# RHTO_01922 – Alcohol dehydrogenase (NADP+) in Rhodotorula toruloides [M7WTN9]

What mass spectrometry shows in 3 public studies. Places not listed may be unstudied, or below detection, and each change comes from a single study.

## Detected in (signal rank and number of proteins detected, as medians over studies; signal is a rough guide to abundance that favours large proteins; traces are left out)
- cultured cells [rank 300 of 2600 (2 studies, 160 to 430)]

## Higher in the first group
- Rhodotorula toruloides CBS 14 cells grown in batch bioreactor cultures under nitrogen limitation | xylose vs glucose as sole carbon source | 65× (n=3)
- Rhodotorula toruloides cells grown on xylose in batch bioreactors | adapted strain with 20 mmol/L H2O2 (171 h) vs parental strain without H2O2 (168 h), both in late stationary phase | 2.2× (n=3)
- Rhodotorula toruloides CCT 7815 cells grown in batch bioreactors in chemically defined mineral medium | xylose vs glucose as carbon source, exponential phase | 34× (n=2)

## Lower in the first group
- Rhodotorula toruloides cells grown on xylose in batch bioreactors | 120 h stationary phase vs 48 h exponential phase | 2× (n=3)
- Rhodotorula toruloides cells grown on xylose in batch bioreactors | 168 h late stationary phase vs 48 h exponential phase | 3.5× (n=3)